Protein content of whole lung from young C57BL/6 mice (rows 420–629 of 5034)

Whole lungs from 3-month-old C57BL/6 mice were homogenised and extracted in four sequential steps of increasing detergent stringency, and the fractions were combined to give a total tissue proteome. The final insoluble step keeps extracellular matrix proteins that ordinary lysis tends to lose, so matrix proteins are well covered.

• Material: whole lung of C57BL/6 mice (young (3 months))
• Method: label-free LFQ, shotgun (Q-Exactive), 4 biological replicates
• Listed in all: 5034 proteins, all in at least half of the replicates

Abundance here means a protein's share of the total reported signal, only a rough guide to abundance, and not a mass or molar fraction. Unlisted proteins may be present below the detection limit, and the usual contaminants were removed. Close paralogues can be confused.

{"symbol": "Tnxb", "protein name": "Tenascin X", "share (%)": 0.036, "found in": "4/4"}
{"symbol": "Lima1", "protein name": "LIM domain and actin-binding protein 1", "share (%)": 0.036, "found in": "4/4"}
{"symbol": "Sptb", "protein name": "Spectrin beta chain", "share (%)": 0.036, "found in": "4/4"}
{"symbol": "Aldh6a1", "protein name": "Methylmalonate-semialdehyde/malonate-semialdehyde dehydrogenase [acylating], mitochondrial", "share (%)": 0.036, "found in": "4/4"}
{"symbol": "Sorbs3", "protein name": "Vinexin", "share (%)": 0.036, "found in": "4/4"}
{"symbol": "Akap12", "protein name": "A-kinase anchor protein 12", "share (%)": 0.035, "found in": "4/4"}
{"symbol": "Taldo1", "protein name": "Transaldolase", "share (%)": 0.035, "found in": "4/4"}
{"symbol": "Prpf19", "protein name": "Pre-mRNA-processing factor 19", "share (%)": 0.035, "found in": "4/4"}
{"symbol": "Parva", "protein name": "Alpha-parvin", "share (%)": 0.035, "found in": "4/4"}
{"symbol": "Hadh", "protein name": "Hydroxyacyl-coenzyme A dehydrogenase, mitochondrial", "share (%)": 0.035, "found in": "4/4"}
{"symbol": "Acadvl", "protein name": "Very long-chain specific acyl-CoA dehydrogenase, mitochondrial", "share (%)": 0.035, "found in": "4/4"}
{"symbol": "Rps8", "protein name": "Small ribosomal subunit protein eS8", "share (%)": 0.035, "found in": "4/4"}
{"symbol": "Hspa4", "protein name": "Heat shock 70 kDa protein 4", "share (%)": 0.035, "found in": "4/4"}
{"symbol": "Flot2", "protein name": "Flotillin-2", "share (%)": 0.035, "found in": "4/4"}
{"symbol": "Canx", "protein name": "Calnexin", "share (%)": 0.035, "found in": "4/4"}
{"symbol": "Cct4", "protein name": "T-complex protein 1 subunit delta", "share (%)": 0.035, "found in": "4/4"}
{"symbol": "Tpr", "protein name": "Nucleoprotein TPR", "share (%)": 0.035, "found in": "4/4"}
{"symbol": "Dhx9", "protein name": "ATP-dependent RNA helicase A", "share (%)": 0.035, "found in": "4/4"}
{"symbol": "Lta4h", "protein name": "Leukotriene A-4 hydrolase", "share (%)": 0.035, "found in": "4/4"}
{"symbol": "Vat1", "protein name": "Synaptic vesicle membrane protein VAT-1 homolog", "share (%)": 0.034, "found in": "4/4"}
{"symbol": "Spta1", "protein name": "Spectrin alpha chain, erythrocytic 1", "share (%)": 0.034, "found in": "4/4"}
{"symbol": "Rpl12", "protein name": "Large ribosomal subunit protein uL11", "share (%)": 0.034, "found in": "4/4"}
{"symbol": "Pdlim1", "protein name": "PDZ and LIM domain protein 1", "share (%)": 0.034, "found in": "4/4"}
{"symbol": "Rpl18", "protein name": "Large ribosomal subunit protein eL18", "share (%)": 0.034, "found in": "4/4"}
{"symbol": "Gprc5a", "protein name": "Retinoic acid-induced protein 3", "share (%)": 0.034, "found in": "4/4"}
{"symbol": "Coro1c", "protein name": "Coronin-1C", "share (%)": 0.033, "found in": "4/4"}
{"symbol": "Hspe1", "protein name": "10 kDa heat shock protein, mitochondrial", "share (%)": 0.033, "found in": "4/4"}
{"symbol": "Erh", "protein name": "Enhancer of rudimentary homolog", "share (%)": 0.033, "found in": "4/4"}
{"symbol": "Rpl8", "protein name": "Large ribosomal subunit protein uL2", "share (%)": 0.033, "found in": "4/4"}
{"symbol": "Sorbs1", "protein name": "Sorbin and SH3 domain containing 1", "share (%)": 0.033, "found in": "4/4"}
{"symbol": "Myzap", "protein name": "Myocardial zonula adherens protein", "share (%)": 0.033, "found in": "4/4"}
{"symbol": "H1-2", "protein name": "Histone H1.2", "share (%)": 0.033, "found in": "4/4"}
{"symbol": "Kpnb1", "protein name": "Importin subunit beta-1", "share (%)": 0.033, "found in": "4/4"}
{"symbol": "Tcp1", "protein name": "T-complex protein 1 subunit alpha", "share (%)": 0.032, "found in": "4/4"}
{"symbol": "Rpl14", "protein name": "Large ribosomal subunit protein eL14", "share (%)": 0.032, "found in": "4/4"}
{"symbol": "Lsp1", "protein name": "Lymphocyte-specific protein 1", "share (%)": 0.032, "found in": "4/4"}
{"symbol": "Fh", "protein name": "Fumarate hydratase, mitochondrial", "share (%)": 0.032, "found in": "4/4"}
{"symbol": "Ttr", "protein name": "Transthyretin", "share (%)": 0.032, "found in": "4/4"}
{"symbol": "Pdhb", "protein name": "Pyruvate dehydrogenase E1 component subunit beta, mitochondrial", "share (%)": 0.032, "found in": "4/4"}
{"symbol": "Dpp4", "protein name": "Dipeptidyl peptidase 4", "share (%)": 0.032, "found in": "4/4"}
{"symbol": "Lgals3", "protein name": "Galectin-3", "share (%)": 0.032, "found in": "4/4"}
{"symbol": "Pds5b", "protein name": "Sister chromatid cohesion protein PDS5 homolog B", "share (%)": 0.032, "found in": "4/4"}
{"symbol": "Hnrnpc", "protein name": "Heterogeneous nuclear ribonucleoproteins C1/C2", "share (%)": 0.032, "found in": "4/4"}
{"symbol": "Mme", "protein name": "Neprilysin", "share (%)": 0.032, "found in": "4/4"}
{"symbol": "Sucla2", "protein name": "Succinate--CoA ligase [ADP-forming] subunit beta, mitochondrial", "share (%)": 0.032, "found in": "4/4"}
{"symbol": "Ckap4", "protein name": "Cytoskeleton-associated protein 4", "share (%)": 0.032, "found in": "4/4"}
{"symbol": "Tln2", "protein name": "Talin-2", "share (%)": 0.032, "found in": "4/4"}
{"symbol": "Eci1", "protein name": "Enoyl-CoA delta isomerase 1, mitochondrial", "share (%)": 0.032, "found in": "4/4"}
{"symbol": "Cttn", "protein name": "Src substrate cortactin", "share (%)": 0.032, "found in": "4/4"}
{"symbol": "Dbi", "protein name": "Acyl-CoA-binding protein", "share (%)": 0.032, "found in": "4/4"}
{"symbol": "Rpsa", "protein name": "Small ribosomal subunit protein uS2", "share (%)": 0.031, "found in": "4/4"}
{"symbol": "Eif4a1", "protein name": "Eukaryotic initiation factor 4A-I", "share (%)": 0.031, "found in": "4/4"}
{"symbol": "Hip1", "protein name": "Huntingtin-interacting protein 1", "share (%)": 0.031, "found in": "4/4"}
{"symbol": "Rps18", "protein name": "Small ribosomal subunit protein uS13", "share (%)": 0.031, "found in": "4/4"}
{"symbol": "Rps19", "protein name": "Small ribosomal subunit protein eS19", "share (%)": 0.031, "found in": "4/4"}
{"symbol": "Flii", "protein name": "Protein flightless-1 homolog", "share (%)": 0.031, "found in": "4/4"}
{"symbol": "Rps25", "protein name": "Small ribosomal subunit protein eS25", "share (%)": 0.031, "found in": "4/4"}
{"symbol": "Etfb", "protein name": "Electron transfer flavoprotein subunit beta", "share (%)": 0.03, "found in": "4/4"}
{"symbol": "Cct3", "protein name": "T-complex protein 1 subunit gamma", "share (%)": 0.03, "found in": "4/4"}
{"symbol": "Scn7a", "protein name": "Sodium channel protein type 7 subunit alpha", "share (%)": 0.03, "found in": "4/4"}
{"symbol": "Oat", "protein name": "Ornithine aminotransferase, mitochondrial", "share (%)": 0.03, "found in": "4/4"}
{"symbol": "Smarca5", "protein name": "SWI/SNF-related matrix-associated actin-dependent regulator of chromatin subfamily A member 5", "share (%)": 0.03, "found in": "4/4"}
{"symbol": "Rhoa", "protein name": "Transforming protein RhoA", "share (%)": 0.03, "found in": "4/4"}
{"symbol": "Actbl2", "protein name": "Beta-actin-like protein 2", "share (%)": 0.03, "found in": "4/4"}
{"symbol": "Nt5e", "protein name": "5'-nucleotidase", "share (%)": 0.03, "found in": "4/4"}
{"symbol": "Hnrnpa1", "protein name": "Heterogeneous nuclear ribonucleoprotein A1", "share (%)": 0.03, "found in": "4/4"}
{"symbol": "Capza1", "protein name": "F-actin-capping protein subunit alpha-1", "share (%)": 0.03, "found in": "4/4"}
{"symbol": "Ap2a1", "protein name": "AP-2 complex subunit alpha-1", "share (%)": 0.03, "found in": "4/4"}
{"symbol": "Flot1", "protein name": "Flotillin-1", "share (%)": 0.03, "found in": "4/4"}
{"symbol": "Stip1", "protein name": "Stress-induced-phosphoprotein 1", "share (%)": 0.03, "found in": "4/4"}
{"symbol": "Serpinc1", "protein name": "Antithrombin-III", "share (%)": 0.03, "found in": "4/4"}
{"symbol": "Arf3/Arf1", "protein name": "ADP-ribosylation factor 3", "share (%)": 0.03, "found in": "4/4"}
{"symbol": "Arhgdib", "protein name": "Rho GDP-dissociation inhibitor 2", "share (%)": 0.029, "found in": "4/4"}
{"symbol": "Rpl11", "protein name": "Large ribosomal subunit protein uL5", "share (%)": 0.029, "found in": "4/4"}
{"symbol": "Ddx3x/D1Pas1", "protein name": "ATP-dependent RNA helicase DDX3X", "share (%)": 0.029, "found in": "4/4"}
{"symbol": "Ltbp1", "protein name": "Latent-transforming growth factor beta-binding protein 1", "share (%)": 0.029, "found in": "4/4"}
{"symbol": "Flnc", "protein name": "Filamin-C", "share (%)": 0.029, "found in": "4/4"}
{"symbol": "Anp32a", "protein name": "Acidic leucine-rich nuclear phosphoprotein 32 family member A", "share (%)": 0.029, "found in": "4/4"}
{"symbol": "Actr2", "protein name": "Actin-related protein 2", "share (%)": 0.028, "found in": "4/4"}
{"symbol": "Maob", "protein name": "Amine oxidase [flavin-containing] B", "share (%)": 0.028, "found in": "4/4"}
{"symbol": "Thrap3", "protein name": "Thyroid hormone receptor-associated protein 3", "share (%)": 0.028, "found in": "4/4"}
{"symbol": "Nup205", "protein name": "Nucleoporin 205", "share (%)": 0.028, "found in": "4/4"}
{"symbol": "Tufm", "protein name": "Elongation factor Tu, mitochondrial", "share (%)": 0.028, "found in": "4/4"}
{"symbol": "Cct7", "protein name": "T-complex protein 1 subunit eta", "share (%)": 0.028, "found in": "4/4"}
{"symbol": "Marcks", "protein name": "Myristoylated alanine-rich C-kinase substrate", "share (%)": 0.028, "found in": "4/4"}
{"symbol": "Cavin3", "protein name": "Caveolae-associated protein 3", "share (%)": 0.028, "found in": "4/4"}
{"symbol": "Farp1", "protein name": "FERM, ARHGEF and pleckstrin domain-containing protein 1", "share (%)": 0.028, "found in": "4/4"}
{"symbol": "Echs1", "protein name": "Enoyl-CoA hydratase, mitochondrial", "share (%)": 0.028, "found in": "4/4"}
{"symbol": "Hspb1", "protein name": "Heat shock protein beta-1", "share (%)": 0.028, "found in": "4/4"}
{"symbol": "Atp5po", "protein name": "ATP synthase peripheral stalk subunit OSCP, mitochondrial", "share (%)": 0.028, "found in": "4/4"}
{"symbol": "C4b/C4a", "protein name": "Complement C4-B", "share (%)": 0.028, "found in": "4/4"}
{"symbol": "Rpl22", "protein name": "Large ribosomal subunit protein eL22", "share (%)": 0.028, "found in": "4/4"}
{"symbol": "Afdn", "protein name": "Afadin", "share (%)": 0.027, "found in": "4/4"}
{"symbol": "Rps12", "protein name": "Small ribosomal subunit protein eS12", "share (%)": 0.027, "found in": "4/4"}
{"symbol": "Kras", "protein name": "GTPase KRas", "share (%)": 0.027, "found in": "4/4"}
{"symbol": "Rpl15", "protein name": "Large ribosomal subunit protein eL15", "share (%)": 0.027, "found in": "4/4"}
{"symbol": "Cenpv", "protein name": "Centromere protein V", "share (%)": 0.027, "found in": "4/4"}
{"symbol": "Rps11", "protein name": "Small ribosomal subunit protein uS17", "share (%)": 0.027, "found in": "4/4"}
{"symbol": "Niban1", "protein name": "Protein Niban 1", "share (%)": 0.027, "found in": "4/4"}
{"symbol": "Sod3", "protein name": "Extracellular superoxide dismutase [Cu-Zn]", "share (%)": 0.027, "found in": "4/4"}
{"symbol": "Rab7a", "protein name": "Ras-related protein Rab-7a", "share (%)": 0.027, "found in": "4/4"}
{"symbol": "Pebp1", "protein name": "Phosphatidylethanolamine-binding protein 1", "share (%)": 0.027, "found in": "4/4"}
{"symbol": "Sf3a1", "protein name": "Splicing factor 3A subunit 1", "share (%)": 0.027, "found in": "4/4"}
{"symbol": "Wars1", "protein name": "Tryptophan--tRNA ligase, cytoplasmic", "share (%)": 0.027, "found in": "4/4"}
{"symbol": "Add1", "protein name": "Alpha-adducin", "share (%)": 0.027, "found in": "4/4"}
{"symbol": "Rbmx", "protein name": "RNA-binding motif protein, X chromosome", "share (%)": 0.027, "found in": "4/4"}
{"symbol": "Maoa", "protein name": "Amine oxidase [flavin-containing] A", "share (%)": 0.027, "found in": "4/4"}
{"symbol": "Snrpd1", "protein name": "Small nuclear ribonucleoprotein Sm D1", "share (%)": 0.026, "found in": "4/4"}
{"symbol": "Nop56", "protein name": "Nucleolar protein 56", "share (%)": 0.026, "found in": "4/4"}
{"symbol": "Myo18a", "protein name": "Unconventional myosin-XVIIIa", "share (%)": 0.026, "found in": "4/4"}
{"symbol": "Syne1", "protein name": "Nesprin-1", "share (%)": 0.026, "found in": "4/4"}
{"symbol": "Hyou1", "protein name": "Hypoxia up-regulated protein 1", "share (%)": 0.026, "found in": "4/4"}
{"symbol": "Septin2", "protein name": "Septin-2", "share (%)": 0.026, "found in": "4/4"}
{"symbol": "Dctn2", "protein name": "Dynactin subunit 2", "share (%)": 0.026, "found in": "4/4"}
{"symbol": "Rps17", "protein name": "Small ribosomal subunit protein eS17", "share (%)": 0.026, "found in": "4/4"}
{"symbol": "Slc25a11", "protein name": "Mitochondrial 2-oxoglutarate/malate carrier protein", "share (%)": 0.026, "found in": "4/4"}
{"symbol": "Ivd", "protein name": "Isovaleryl-CoA dehydrogenase, mitochondrial", "share (%)": 0.026, "found in": "4/4"}
{"symbol": "Dld", "protein name": "Dihydrolipoyl dehydrogenase, mitochondrial", "share (%)": 0.026, "found in": "4/4"}
{"symbol": "Supt16h", "protein name": "FACT complex subunit SPT16", "share (%)": 0.026, "found in": "4/4"}
{"symbol": "Lpp", "protein name": "Lipoma-preferred partner homolog", "share (%)": 0.026, "found in": "4/4"}
{"symbol": "Gpx3", "protein name": "Glutathione peroxidase 3", "share (%)": 0.026, "found in": "4/4"}
{"symbol": "Rps16", "protein name": "Small ribosomal subunit protein uS9", "share (%)": 0.026, "found in": "4/4"}
{"symbol": "Serpina1d", "protein name": "Alpha-1-antitrypsin 1-4", "share (%)": 0.026, "found in": "4/4"}
{"symbol": "Acin1", "protein name": "Apoptotic chromatin condensation inducer in the nucleus", "share (%)": 0.025, "found in": "4/4"}
{"symbol": "Odf2", "protein name": "Outer dense fiber protein 2", "share (%)": 0.025, "found in": "4/4"}
{"symbol": "Lgals1", "protein name": "Galectin-1", "share (%)": 0.025, "found in": "4/4"}
{"symbol": "Scp2", "protein name": "Sterol carrier protein 2", "share (%)": 0.025, "found in": "4/4"}
{"symbol": "Rbbp4", "protein name": "Histone-binding protein RBBP4", "share (%)": 0.025, "found in": "4/4"}
{"symbol": "Top1", "protein name": "DNA topoisomerase 1", "share (%)": 0.025, "found in": "4/4"}
{"symbol": "Srsf1", "protein name": "Serine/arginine-rich splicing factor 1", "share (%)": 0.025, "found in": "4/4"}
{"symbol": "H1f3", "protein name": "H15 domain-containing protein", "share (%)": 0.025, "found in": "2/4"}
{"symbol": "Ak3", "protein name": "GTP:AMP phosphotransferase AK3, mitochondrial", "share (%)": 0.025, "found in": "4/4"}
{"symbol": "Gpd2", "protein name": "Glycerol-3-phosphate dehydrogenase, mitochondrial", "share (%)": 0.025, "found in": "4/4"}
{"symbol": "Acsl1", "protein name": "Long-chain-fatty-acid--CoA ligase 1", "share (%)": 0.025, "found in": "4/4"}
{"symbol": "Nes", "protein name": "Nestin", "share (%)": 0.025, "found in": "4/4"}
{"symbol": "Hnrnpul2", "protein name": "Heterogeneous nuclear ribonucleoprotein U-like protein 2", "share (%)": 0.025, "found in": "4/4"}
{"symbol": "Patj", "protein name": "InaD-like protein", "share (%)": 0.025, "found in": "4/4"}
{"symbol": "Ftl1", "protein name": "Ferritin light chain 1", "share (%)": 0.025, "found in": "4/4"}
{"symbol": "Rps20", "protein name": "Small ribosomal subunit protein uS10", "share (%)": 0.025, "found in": "4/4"}
{"symbol": "Mybpc3", "protein name": "Myosin-binding protein C, cardiac-type", "share (%)": 0.025, "found in": "4/4"}
{"symbol": "Actr1a", "protein name": "Alpha-centractin", "share (%)": 0.025, "found in": "4/4"}
{"symbol": "Eif2s3x", "protein name": "Eukaryotic translation initiation factor 2 subunit 3, X-linked", "share (%)": 0.025, "found in": "4/4"}
{"symbol": "Cand1", "protein name": "Cullin-associated NEDD8-dissociated protein 1", "share (%)": 0.024, "found in": "4/4"}
{"symbol": "Calu", "protein name": "Calumenin", "share (%)": 0.024, "found in": "4/4"}
{"symbol": "Eif3a", "protein name": "Eukaryotic translation initiation factor 3 subunit A", "share (%)": 0.024, "found in": "4/4"}
{"symbol": "Uggt1", "protein name": "UDP-glucose:glycoprotein glucosyltransferase 1", "share (%)": 0.024, "found in": "4/4"}
{"symbol": "Actr3", "protein name": "Actin-related protein 3", "share (%)": 0.024, "found in": "4/4"}
{"symbol": "Itga1", "protein name": "Integrin alpha-1", "share (%)": 0.024, "found in": "4/4"}
{"symbol": "Gatd3", "protein name": "Glutamine amidotransferase-like class 1 domain-containing protein 3, mitochondrial", "share (%)": 0.024, "found in": "4/4"}
{"symbol": "Trim28", "protein name": "Transcription intermediary factor 1-beta", "share (%)": 0.024, "found in": "4/4"}
{"symbol": "Cyp4b1", "protein name": "Cytochrome P450 4B1", "share (%)": 0.024, "found in": "4/4"}
{"symbol": "Idh1", "protein name": "Isocitrate dehydrogenase [NADP] cytoplasmic", "share (%)": 0.024, "found in": "4/4"}
{"symbol": "Dlst", "protein name": "Dihydrolipoyllysine-residue succinyltransferase component of 2-oxoglutarate dehydrogenase complex, mitochondrial", "share (%)": 0.024, "found in": "4/4"}
{"symbol": "Ckb", "protein name": "Creatine kinase B-type", "share (%)": 0.024, "found in": "4/4"}
{"symbol": "Evpl", "protein name": "Envoplakin", "share (%)": 0.024, "found in": "4/4"}
{"symbol": "Cnn1", "protein name": "Calponin-1", "share (%)": 0.024, "found in": "4/4"}
{"symbol": "Cp", "protein name": "Ceruloplasmin", "share (%)": 0.024, "found in": "4/4"}
{"symbol": "Cpa3", "protein name": "Mast cell carboxypeptidase A", "share (%)": 0.023, "found in": "4/4"}
{"symbol": "Gstt1", "protein name": "Glutathione S-transferase theta-1", "share (%)": 0.023, "found in": "4/4"}
{"symbol": "Sf3b2", "protein name": "Splicing factor 3B subunit 2", "share (%)": 0.023, "found in": "4/4"}
{"symbol": "Stxbp2", "protein name": "Syntaxin-binding protein 2", "share (%)": 0.023, "found in": "4/4"}
{"symbol": "Specc1l", "protein name": "Cytospin-A", "share (%)": 0.023, "found in": "4/4"}
{"symbol": "Slc25a3", "protein name": "Solute carrier family 25 member 3", "share (%)": 0.023, "found in": "4/4"}
{"symbol": "Rpl26", "protein name": "Large ribosomal subunit protein uL24", "share (%)": 0.023, "found in": "4/4"}
{"symbol": "Cyb5b", "protein name": "Cytochrome b5 type B", "share (%)": 0.023, "found in": "4/4"}
{"symbol": "Mtx2", "protein name": "Metaxin-2", "share (%)": 0.023, "found in": "4/4"}
{"symbol": "Alyref", "protein name": "THO complex subunit 4", "share (%)": 0.023, "found in": "4/4"}
{"symbol": "Ubtf", "protein name": "Nucleolar transcription factor 1", "share (%)": 0.023, "found in": "4/4"}
{"symbol": "Ndufa4", "protein name": "Cytochrome c oxidase subunit NDUFA4", "share (%)": 0.023, "found in": "4/4"}
{"symbol": "Tst", "protein name": "Thiosulfate sulfurtransferase", "share (%)": 0.023, "found in": "4/4"}
{"symbol": "Prdx3", "protein name": "Thioredoxin-dependent peroxide reductase, mitochondrial", "share (%)": 0.023, "found in": "4/4"}
{"symbol": "Acta2/Actg2", "protein name": "Actin, aortic smooth muscle", "share (%)": 0.023, "found in": "4/4"}
{"symbol": "Chd2", "protein name": "Chromodomain-helicase-DNA-binding protein 2", "share (%)": 0.023, "found in": "4/4"}
{"symbol": "Cdh1", "protein name": "Cadherin-1", "share (%)": 0.023, "found in": "4/4"}
{"symbol": "Ank1", "protein name": "Ankyrin-1", "share (%)": 0.023, "found in": "4/4"}
{"symbol": "Tmt1a", "protein name": "Methyltransferase like 7A1", "share (%)": 0.023, "found in": "4/4"}
{"symbol": "Park7", "protein name": "Parkinson disease protein 7 homolog", "share (%)": 0.023, "found in": "4/4"}
{"symbol": "Atp5c1", "protein name": "ATP synthase subunit gamma", "share (%)": 0.023, "found in": "4/4"}
{"symbol": "Anxa11", "protein name": "Annexin A11", "share (%)": 0.023, "found in": "4/4"}
{"symbol": "Akr1a1", "protein name": "Aldo-keto reductase family 1 member A1", "share (%)": 0.023, "found in": "4/4"}
{"symbol": "Cndp2", "protein name": "Cytosolic non-specific dipeptidase", "share (%)": 0.023, "found in": "4/4"}
{"symbol": "Nnt", "protein name": "NAD(P) transhydrogenase, mitochondrial", "share (%)": 0.022, "found in": "4/4"}
{"symbol": "Cldn18", "protein name": "Claudin-18", "share (%)": 0.022, "found in": "4/4"}
{"symbol": "Hpgd", "protein name": "15-hydroxyprostaglandin dehydrogenase [NAD(+)]", "share (%)": 0.022, "found in": "4/4"}
{"symbol": "Acadm", "protein name": "Medium-chain specific acyl-CoA dehydrogenase, mitochondrial", "share (%)": 0.022, "found in": "4/4"}
{"symbol": "Rras", "protein name": "Ras-related protein R-Ras", "share (%)": 0.022, "found in": "4/4"}
{"symbol": "Mgst1", "protein name": "Microsomal glutathione S-transferase 1", "share (%)": 0.022, "found in": "4/4"}
{"symbol": "Arpc4", "protein name": "Actin-related protein 2/3 complex subunit 4", "share (%)": 0.022, "found in": "4/4"}
{"symbol": "Ddx1", "protein name": "ATP-dependent RNA helicase DDX1", "share (%)": 0.022, "found in": "4/4"}
{"symbol": "Pygm", "protein name": "Glycogen phosphorylase, muscle form", "share (%)": 0.022, "found in": "4/4"}
{"symbol": "Atp5me", "protein name": "ATP synthase F(0) complex subunit e, mitochondrial", "share (%)": 0.022, "found in": "4/4"}
{"symbol": "Lasp1", "protein name": "LIM and SH3 domain protein 1", "share (%)": 0.022, "found in": "4/4"}
{"symbol": "Fus", "protein name": "RNA-binding protein FUS", "share (%)": 0.022, "found in": "4/4"}
{"symbol": "Ngp", "protein name": "Neutrophilic granule protein", "share (%)": 0.022, "found in": "4/4"}
{"symbol": "Nop58", "protein name": "Nucleolar protein 58", "share (%)": 0.022, "found in": "4/4"}
{"symbol": "Ndufs1", "protein name": "NADH-ubiquinone oxidoreductase 75 kDa subunit, mitochondrial", "share (%)": 0.022, "found in": "4/4"}
{"symbol": "Glyr1", "protein name": "Cytokine-like nuclear factor N-PAC", "share (%)": 0.022, "found in": "4/4"}
{"symbol": "Khdrbs1", "protein name": "KH domain-containing, RNA-binding, signal transduction-associated protein 1", "share (%)": 0.022, "found in": "4/4"}
{"symbol": "Capn2", "protein name": "Calpain-2 catalytic subunit", "share (%)": 0.021, "found in": "4/4"}
{"symbol": "Uqcrfs1", "protein name": "Cytochrome b-c1 complex subunit Rieske, mitochondrial", "share (%)": 0.021, "found in": "4/4"}
{"symbol": "Rpn2", "protein name": "Dolichyl-diphosphooligosaccharide--protein glycosyltransferase subunit 2", "share (%)": 0.021, "found in": "4/4"}
{"symbol": "Srsf7", "protein name": "Serine/arginine-rich splicing factor 7", "share (%)": 0.021, "found in": "4/4"}
{"symbol": "Xdh", "protein name": "Xanthine dehydrogenase/oxidase", "share (%)": 0.021, "found in": "4/4"}
{"symbol": "Rpl13a", "protein name": "Large ribosomal subunit protein uL13", "share (%)": 0.021, "found in": "4/4"}
{"symbol": "Septin11", "protein name": "Septin-11", "share (%)": 0.021, "found in": "4/4"}
{"symbol": "Clic1", "protein name": "Chloride intracellular channel protein 1", "share (%)": 0.021, "found in": "4/4"}
{"symbol": "Cyp2b10", "protein name": "Cytochrome P450 2B10", "share (%)": 0.021, "found in": "4/4"}
{"symbol": "Dlat", "protein name": "Dihydrolipoyllysine-residue acetyltransferase component of pyruvate dehydrogenase complex, mitochondrial", "share (%)": 0.021, "found in": "4/4"}
{"symbol": "Hsd11b1", "protein name": "11-beta-hydroxysteroid dehydrogenase 1", "share (%)": 0.021, "found in": "4/4"}
{"symbol": "Snrpd2", "protein name": "Small nuclear ribonucleoprotein Sm D2", "share (%)": 0.021, "found in": "4/4"}